**rpc31 – DNA-directed RNA polymerase III subunit rpc31, Schizosaccharomyces pombe [Q8WZJ8]**

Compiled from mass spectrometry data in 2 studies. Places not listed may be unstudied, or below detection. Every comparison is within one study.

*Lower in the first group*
phosphate-free medium for 12 h vs before starvation, in Schizosaccharomyces pombe whole-cell lysates: 1.4-fold
phosphate-free medium for 24 h vs before starvation, in Schizosaccharomyces pombe whole-cell lysates: 1.4-fold

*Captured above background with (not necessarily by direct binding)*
GFP-CENP-A (Cnp1) pull-down vs untagged control, in anti-GFP pull-downs of MNase-solubilized chromatin from fission yeast cells: 110-fold (n=4)